## pyrF (orotidine-5'-phosphate decarboxylase), Enterococcus faecalis

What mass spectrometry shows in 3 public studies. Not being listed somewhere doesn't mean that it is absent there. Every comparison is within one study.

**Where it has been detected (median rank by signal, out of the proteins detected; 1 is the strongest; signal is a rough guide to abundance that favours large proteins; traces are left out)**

  cultured cells — no. 460 of 1700 (3 studies, 280 to 750)

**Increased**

  Enterococcus faecalis OG1RF cultures in BHI broth | 6 h vs 1 h after dilution into fresh BHI | 2.4-fold (n=3)

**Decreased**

  Enterococcus faecalis OG1RF cultures in BHI broth | 4 h vs 1 h after dilution into fresh BHI | 1.3-fold (n=3)